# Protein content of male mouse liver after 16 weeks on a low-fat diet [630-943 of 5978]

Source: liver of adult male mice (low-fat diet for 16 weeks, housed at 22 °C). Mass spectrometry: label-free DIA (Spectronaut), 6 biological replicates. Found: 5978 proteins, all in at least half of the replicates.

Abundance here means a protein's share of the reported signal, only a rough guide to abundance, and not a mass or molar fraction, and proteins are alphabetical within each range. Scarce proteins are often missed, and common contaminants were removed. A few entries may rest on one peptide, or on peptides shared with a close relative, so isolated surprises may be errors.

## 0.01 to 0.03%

| symbol | name |
| --- | --- |
| Aars1 | Alanine--tRNA ligase, cytoplasmic |
| Abcb11 | Bile salt export pump |
| Acad8 | Isobutyryl-CoA dehydrogenase, mitochondrial |
| Acadl | Long-chain specific acyl-CoA dehydrogenase, mitochondrial |
| Acadsb | Short/branched chain specific acyl-CoA dehydrogenase, mitochondrial |
| Acot5 | Acyl-coenzyme A thioesterase 5 |
| Actn1 | Alpha-actinin-1 |
| Actr3 | Actin-related protein 3 |
| Acy3 | N-acyl-aromatic-L-amino acid amidohydrolase (carboxylate-forming) |
| Agpat2 | 1-acyl-sn-glycerol-3-phosphate acyltransferase beta |
| Agxt | Alanine--glyoxylate aminotransferase |
| Akr1b7 | Aldo-keto reductase family 1 member B7 |
| Aldh5a1 | Succinate-semialdehyde dehydrogenase, mitochondrial |
| Aldoa | Fructose-bisphosphate aldolase A |
| Anxa7 | Annexin A7 |
| Ap2b1 | AP-2 complex subunit beta |
| Ap2s1 | AP-2 complex subunit sigma |
| Apeh | Acylamino-acid-releasing enzyme |
| Apob | Apolipoprotein B-100 |
| Aqp1 | Aquaporin-1 |
| Arf4 | ADP-ribosylation factor 4 |
| Arpc4 | Actin-related protein 2/3 complex subunit 4 |
| Asap2 | Arf-GAP with SH3 domain, ANK repeat and PH domain-containing protein 2 |
| Atad3a | ATPase family AAA domain-containing protein 3A |
| Atp11c | Phospholipid-transporting ATPase 11C |
| Atp1b1 | Sodium/potassium-transporting ATPase subunit beta-1 |
| Atp5mg | ATP synthase F(0) complex subunit g, mitochondrial |
| Atp5mj | ATP synthase F(0) complex subunit j, mitochondrial |
| Atp5mk | ATP synthase F(0) complex subunit k, mitochondrial |
| Auh | Methylglutaconyl-CoA hydratase, mitochondrial |
| Bbox1 | Gamma-butyrobetaine dioxygenase |
| Bhmt2 | S-methylmethionine--homocysteine S-methyltransferase BHMT2 |
| Bltp2 | Bridge-like lipid transfer protein family member 2 |
| C3 | Complement C3 |
| Ca2 | Carbonic anhydrase 2 |
| Ca5a | Carbonic anhydrase 5A, mitochondrial |
| Cbr4 | 3-oxoacyl-[acyl-carrier-protein] reductase |
| Cct2 | T-complex protein 1 subunit beta |
| Cct3 | T-complex protein 1 subunit gamma |
| Cct5 | T-complex protein 1 subunit epsilon |
| Cct6a | T-complex protein 1 subunit zeta |
| Cct8 | T-complex protein 1 subunit theta |
| Cenpv | Centromere protein V |
| Cltb | Clathrin light chain B |
| Clybl | Citramalyl-CoA lyase, mitochondrial |
| Cndp2 | Cytosolic non-specific dipeptidase |
| Coasy | Bifunctional coenzyme A synthase |
| Col1a1 | Collagen alpha-1(I) chain |
| Col1a2 | Collagen alpha-2(I) chain |
| Copb2 | Coatomer subunit beta' |
| Coq8a | Atypical kinase COQ8A, mitochondrial |
| Cotl1 | Coactosin-like protein |
| Cox7b | Cytochrome c oxidase subunit 7B, mitochondrial |
| Cpox | Oxygen-dependent coproporphyrinogen-III oxidase, mitochondrial |
| Crot | Peroxisomal carnitine O-octanoyltransferase |
| Csad | Cysteine sulfinic acid decarboxylase |
| Csnk2a2 | Casein kinase II subunit alpha' |
| Ctsh | Pro-cathepsin H |
| Cttn | Src substrate cortactin |
| Cyp27a1 | Sterol 26-hydroxylase, mitochondrial |
| Cyp2c50 | Cytochrome P450 2C50 |
| Cyp2c55 | Cytochrome P450 2C55 |
| Cyp2j5 | Cytochrome P450 2J5 |
| Cyp4a12a | Cytochrome P450 4A12A |
| Cyp7b1 | Cytochrome P450 7B1 |
| Dcxr | L-xylulose reductase |
| Ddhd2 | Triacylglycerol hydrolase DDHD2 |
| Ddx3x | ATP-dependent RNA helicase DDX3X |
| Ddx5 | Probable ATP-dependent RNA helicase DDX5 |
| Decr2 | Peroxisomal 2,4-dienoyl-CoA reductase [(3E)-enoyl-CoA-producing] |
| Dglucy | D-glutamate cyclase, mitochondrial |
| Dhfr | Dihydrofolate reductase |
| Dnaja2 | DnaJ homolog subfamily A member 2 |
| Dnpep | Aspartyl aminopeptidase |
| Dpp4 | Dipeptidyl peptidase 4 |
| Dpyd | Dihydropyrimidine dehydrogenase [NADP(+)] |
| Dpys | Dihydropyrimidinase |
| Dpysl3 | Dihydropyrimidinase-related protein 3 |
| Dstn | Destrin |
| Dusp19 | Dual specificity protein phosphatase 19 |
| Echdc1 | Ethylmalonyl-CoA decarboxylase |
| Echdc3 | Enoyl-CoA hydratase domain-containing protein 3, mitochondrial |
| Eci2 | Enoyl-CoA delta isomerase 2 |
| Eif2s1 | Eukaryotic translation initiation factor 2 subunit 1 |
| Eif3a | Eukaryotic translation initiation factor 3 subunit A |
| Eif3c | Eukaryotic translation initiation factor 3 subunit C |
| Eif3f | Eukaryotic translation initiation factor 3 subunit F |
| Eif4b | Eukaryotic translation initiation factor 4B |
| Eif4h | Eukaryotic translation initiation factor 4H |
| Endog | Endonuclease G, mitochondrial |
| Eppk1 | Epiplakin |
| Eprs1 | Bifunctional glutamate/proline--tRNA ligase |
| Erp44 | Endoplasmic reticulum resident protein 44 |
| Fabp4 | Fatty acid-binding protein, adipocyte |
| Fam162a | Protein FAM162A |
| Farsb | Phenylalanine--tRNA ligase beta subunit |
| Fbll1 | RNA 2'-O-methyltransferase FBLL1 |
| Fech | Ferrochelatase, mitochondrial |
| Fkbp3 | Peptidyl-prolyl cis-trans isomerase FKBP3 |
| Fmo1 | Flavin-containing monooxygenase 1 |
| Fn1 | Fibronectin |
| Fth1 | Ferritin heavy chain |
| Fxyd1 | Phospholemman |
| G3bp2 | Ras GTPase-activating protein-binding protein 2 |
| Galm | Galactose mutarotase |
| Gamt | Guanidinoacetate N-methyltransferase |
| Gckr | Glucokinase regulatory protein |
| Gclc | Glutamate--cysteine ligase catalytic subunit |
| Gk | Glycerol kinase |
| Glod4 | Glyoxalase domain-containing protein 4 |
| Glyat | Glycine N-acyltransferase |
| Gpd2 | Glycerol-3-phosphate dehydrogenase, mitochondrial |
| Grpel1 | GrpE protein homolog 1, mitochondrial |
| Gss | Glutathione synthetase |
| Gsta1 | Glutathione S-transferase A1 |
| Gsta2 | Glutathione S-transferase A2 |
| Gstm2 | Glutathione S-transferase Mu 2 |
| Gstt3 | Glutathione S-transferase theta-3 |
| Gys2 | Glycogen [starch] synthase, liver |
| H2-K1 | H-2 class I histocompatibility antigen, K-B alpha chain |
| H2az1 | Histone H2A.Z |
| Hacl1 | 2-hydroxyacyl-CoA lyase 1 |
| Hagh | Hydroxyacylglutathione hydrolase, mitochondrial |
| Hao1 | 2-Hydroxyacid oxidase 1 |
| Hectd1 | E3 ubiquitin-protein ligase HECTD1 |
| Hibch | 3-hydroxyisobutyryl-CoA hydrolase, mitochondrial |
| Hmgb1 | High mobility group protein B1 |
| Hnrnpa2b1 | Heterogeneous nuclear ribonucleoproteins A2/B1 |
| Hnrnpa3 | Heterogeneous nuclear ribonucleoprotein A3 |
| Hnrnpc | Heterogeneous nuclear ribonucleoproteins C1/C2 |
| Hnrnpf | Heterogeneous nuclear ribonucleoprotein F |
| Hnrnph1 | Heterogeneous nuclear ribonucleoprotein H |
| Hnrnpm | Heterogeneous nuclear ribonucleoprotein M |
| Hsd17b2 | Estradiol 17-beta-dehydrogenase 2 |
| Hsd17b8 | (3R)-3-hydroxyacyl-CoA dehydrogenase |
| Hsd3b3 | 3 beta-hydroxysteroid dehydrogenase/Delta 5-->4-isomerase type 3 |
| Hsd3b5 | NADPH-dependent 3-keto-steroid reductase Hsd3b5 |
| Hsdl2 | Hydroxysteroid dehydrogenase-like protein 2 |
| Hspa4 | Heat shock 70 kDa protein 4 |
| Ide | Insulin-degrading enzyme |
| Idh3a | Isocitrate dehydrogenase [NAD] subunit alpha, mitochondrial |
| Ighm | Immunoglobulin heavy constant mu |
| Igkc | Immunoglobulin kappa constant |
| Igkv12-41 | Immunoglobulin kappa chain variable 12-41 |
| Isoc1 | Isochorismatase domain-containing protein 1 |
| Kmt2b | Histone-lysine N-methyltransferase 2B |
| Kyat1 | Kynurenine--oxoglutarate transaminase 1 |
| Kyat3 | Kynurenine--oxoglutarate transaminase 3 |
| Lcp1 | Plastin-2 |
| Ldhb | L-lactate dehydrogenase B chain |
| Lman2 | Vesicular integral-membrane protein VIP36 |
| Lmna | Prelamin-A/C |
| Lonp1 | Lon protease homolog, mitochondrial |
| Lonp2 | Lon protease homolog 2, peroxisomal |
| Lrpprc | Leucine-rich PPR motif-containing protein, mitochondrial |
| Macroh2a1 | Core histone macro-H2A.1 |
| Macroh2a2 | Core histone macro-H2A.2 |
| Man2a1 | Alpha-mannosidase 2 |
| Manf | Mesencephalic astrocyte-derived neurotrophic factor |
| Mccc1 | Methylcrotonoyl-CoA carboxylase subunit alpha, mitochondrial |
| Mmut | Methylmalonyl-CoA mutase, mitochondrial |
| Mpc2 | Mitochondrial pyruvate carrier 2 |
| Mpst | 3-mercaptopyruvate sulfurtransferase |
| Mrps2 | Small ribosomal subunit protein uS2m |
| Mtarc1 | Mitochondrial amidoxime-reducing component 1 |
| Mup2 | Major urinary protein 2 |
| Mup20 | Major urinary protein 20 |
| Myh1 | Myosin-1 |
| Myh10 | Myosin-10 |
| Myl3 | Myosin light chain 3 |
| Myo9b | Unconventional myosin-IXb |
| Nadk2 | NAD kinase 2, mitochondrial |
| Naprt | Nicotinate phosphoribosyltransferase |
| Nars1 | Asparagine--tRNA ligase, cytoplasmic |
| Ndst1 | Bifunctional heparan sulfate N-deacetylase/N-sulfotransferase 1 |
| Ndufa10 | NADH dehydrogenase [ubiquinone] 1 alpha subcomplex subunit 10, mitochondrial |
| Ndufa12 | NADH dehydrogenase [ubiquinone] 1 alpha subcomplex subunit 12 |
| Ndufa2 | NADH dehydrogenase [ubiquinone] 1 alpha subcomplex subunit 2 |
| Ndufa5 | NADH dehydrogenase [ubiquinone] 1 alpha subcomplex subunit 5 |
| Ndufa7 | NADH dehydrogenase [ubiquinone] 1 alpha subcomplex subunit 7 |
| Ndufa8 | NADH dehydrogenase [ubiquinone] 1 alpha subcomplex subunit 8 |
| Ndufa9 | NADH dehydrogenase [ubiquinone] 1 alpha subcomplex subunit 9, mitochondrial |
| Ndufb1 | NADH dehydrogenase [ubiquinone] 1 beta subcomplex subunit 1 |
| Ndufb3 | NADH dehydrogenase [ubiquinone] 1 beta subcomplex subunit 3 |
| Ndufb5 | NADH dehydrogenase [ubiquinone] 1 beta subcomplex subunit 5, mitochondrial |
| Ndufb8 | NADH dehydrogenase [ubiquinone] 1 beta subcomplex subunit 8, mitochondrial |
| Ndufs4 | NADH dehydrogenase [ubiquinone] iron-sulfur protein 4, mitochondrial |
| Ndufs5 | NADH dehydrogenase [ubiquinone] iron-sulfur protein 5 |
| Ndufs7 | NADH dehydrogenase [ubiquinone] iron-sulfur protein 7, mitochondrial |
| Nit1 | Deaminated glutathione amidase |
| Npm1 | Nucleophosmin |
| Nqo2 | Ribosyldihydronicotinamide dehydrogenase [quinone] |
| Nucks1 | Nuclear ubiquitous casein and cyclin-dependent kinase substrate 1 |
| Nup37 | Nucleoporin Nup37 |
| Ociad1 | OCIA domain-containing protein 1 |
| Ola1 | Obg-like ATPase 1 |
| Pbld1 | Phenazine biosynthesis-like domain-containing protein 1 |
| Pccb | Propionyl-CoA carboxylase beta chain, mitochondrial |
| Pcyt2 | Ethanolamine-phosphate cytidylyltransferase |
| Pdia5 | Protein disulfide-isomerase A5 |
| Pdxk | Pyridoxal kinase |
| Pdzk1 | Na(+)/H(+) exchange regulatory cofactor NHE-RF3 |
| Pgls | 6-phosphogluconolactonase |
| Pikfyve | 1-phosphatidylinositol 3-phosphate 5-kinase |
| Pkm | Pyruvate kinase PKM |
| Pls3 | Plastin-3 |
| Pm20d1 | N-fatty-acyl-amino acid synthase/hydrolase PM20D1 |
| Pmm2 | Phosphomannomutase 2 |
| Ppif | Peptidyl-prolyl cis-trans isomerase F, mitochondrial |
| Ppp2ca | Serine/threonine-protein phosphatase 2A catalytic subunit alpha isoform |
| Prkcsh | Glucosidase 2 subunit beta |
| Prodh | Proline dehydrogenase 1, mitochondrial |
| Prps1 | Ribose-phosphate pyrophosphokinase 1 |
| Psma1 | Proteasome subunit alpha type-1 |
| Psma3 | Proteasome subunit alpha type-3 |
| Psma5 | Proteasome subunit alpha type-5 |
| Psma6 | Proteasome subunit alpha type-6 |
| Psmb2 | Proteasome subunit beta type-2 |
| Psmb8 | Proteasome subunit beta type-8 |
| Psmc2 | 26S proteasome regulatory subunit 7 |
| Psmc5 | 26S proteasome regulatory subunit 8 |
| Psmc6 | 26S proteasome regulatory subunit 10B |
| Psmd13 | 26S proteasome non-ATPase regulatory subunit 13 |
| Psmd9 | 26S proteasome non-ATPase regulatory subunit 9 |
| Psme1 | Proteasome activator complex subunit 1 |
| Ptbp1 | Polypyrimidine tract-binding protein 1 |
| Pter | N-acetyltaurine hydrolase |
| Ptges3 | Prostaglandin E synthase 3 |
| Ptgfrn | Prostaglandin F2 receptor negative regulator |
| Ptgr2 | Prostaglandin reductase 2 |
| Ptma | Prothymosin alpha |
| Pura | Transcriptional activator protein Pur-alpha |
| Pxmp2 | Peroxisomal membrane protein 2 |
| Qars1 | Glutamine--tRNA ligase |
| Rab14 | Ras-related protein Rab-14 |
| Rab7a | Ras-related protein Rab-7a |
| Rab8a | Ras-related protein Rab-8A |
| Rad23a | UV excision repair protein RAD23 homolog A |
| Rad23b | UV excision repair protein RAD23 homolog B |
| Rdh16 | Retinol dehydrogenase 16 |
| Retsat | All-trans-retinol 13,14-reductase |
| Rhoa | Transforming protein RhoA |
| Rnf2 | E3 ubiquitin-protein ligase RING2 |
| Rnh1 | Ribonuclease inhibitor |
| Rpl37 | Large ribosomal subunit protein eL37 |
| Rpl37a | Large ribosomal subunit protein eL43 |
| Rpl39 | Large ribosomal subunit protein eL39 |
| Rps15 | Small ribosomal subunit protein uS19 |
| Rps27l | Small ribosomal subunit protein eS27-like |
| Rpusd4 | Pseudouridylate synthase RPUSD4, mitochondrial |
| Samm50 | Sorting and assembly machinery component 50 homolog |
| Sar1b | Small COPII coat GTPase SAR1B |
| Sec14l4 | SEC14-like protein 4 |
| Sec24a | Protein transport protein Sec24A |
| Sec31a | Protein transport protein Sec31A |
| Serbp1 | SERPINE1 mRNA-binding protein 1 |
| Serpina1d | Alpha-1-antitrypsin 1-4 |
| Serpinc1 | Antithrombin-III |
| Setdb1 | Histone-lysine N-methyltransferase SETDB1 |
| Slc10a1 | Hepatic sodium/bile acid cotransporter |
| Slc22a27 | Solute carrier family 22 member 27 |
| Slc25a10 | Mitochondrial dicarboxylate carrier |
| Slc25a11 | Mitochondrial 2-oxoglutarate/malate carrier protein |
| Slc25a22 | Mitochondrial glutamate carrier 1 |
| Slc2a2 | Solute carrier family 2, facilitated glucose transporter member 2 |
| Smarcc2 | SWI/SNF complex subunit SMARCC2 |
| Smpd4 | Sphingomyelin phosphodiesterase 4 |
| Snrpg | Small nuclear ribonucleoprotein G |
| Snx3 | Sorting nexin-3 |
| Spcs2 | Signal peptidase complex subunit 2 |
| Spcs3 | Signal peptidase complex subunit 3 |
| Srd5a1 | 3-oxo-5-alpha-steroid 4-dehydrogenase 1 |
| Srsf2 | Serine/arginine-rich splicing factor 2 |
| Srsf3 | Serine/arginine-rich splicing factor 3 |
| Ssr1 | Translocon-associated protein subunit alpha |
| St13 | Hsc70-interacting protein |
| Stbd1 | Starch-binding domain-containing protein 1 |
| Steap4 | Metalloreductase STEAP4 |
| Stip1 | Stress-induced-phosphoprotein 1 |
| Stt3a | Dolichyl-diphosphooligosaccharide--protein glycosyltransferase subunit STT3A |
| Tars1 | Threonine--tRNA ligase 1, cytoplasmic |
| Tax1bp1 | Tax1-binding protein 1 homolog |
| Thnsl2 | Threonine synthase-like 2 |
| Thrsp | Thyroid hormone-inducible hepatic protein |
| Timm9 | Mitochondrial import inner membrane translocase subunit Tim9 |
| Tlk2 | Serine/threonine-protein kinase tousled-like 2 |
| Tmco1 | Calcium load-activated calcium channel |
| Tmed2 | Transmembrane emp24 domain-containing protein 2 |
| Tmed5 | Transmembrane emp24 domain-containing protein 5 |
| Tmem14c | Transmembrane protein 14C |
| Tmem30a | Cell cycle control protein 50A |
| Tomm70 | Mitochondrial import receptor subunit TOM70 |
| Tpmt | Thiopurine S-methyltransferase |
| Trap1 | Heat shock protein 75 kDa, mitochondrial |
| Ttc38 | Tetratricopeptide repeat protein 38 |
| Ttn | Titin |
| Ttpa | Alpha-tocopherol transfer protein |
| Ttr | Transthyretin |
| Txn | Thioredoxin |
| Txndc5 | Thioredoxin domain-containing protein 5 |
| Txnrd1 | Thioredoxin reductase 1, cytoplasmic |
| Ube2d2 | Ubiquitin-conjugating enzyme E2 D2 |
| Ube2v1 | Ubiquitin-conjugating enzyme E2 variant 1 |
| Ubxn1 | UBX domain-containing protein 1 |
| Ugt1a6 | UDP-glucuronosyltransferase 1A6 |
| Uqcr10 | Cytochrome b-c1 complex subunit 9 |
| Usp5 | Ubiquitin carboxyl-terminal hydrolase 5 |
| Vamp4 | Vesicle-associated membrane protein 4 |
| Vcl | Vinculin |
| Vdac2 | Non-selective voltage-gated ion channel VDAC2 |
| Vps35 | Vacuolar protein sorting-associated protein 35 |
| Vwa8 | von Willebrand factor A domain-containing protein 8 |
| Wdr1 | WD repeat-containing protein 1 |
| Xdh | Xanthine dehydrogenase/oxidase |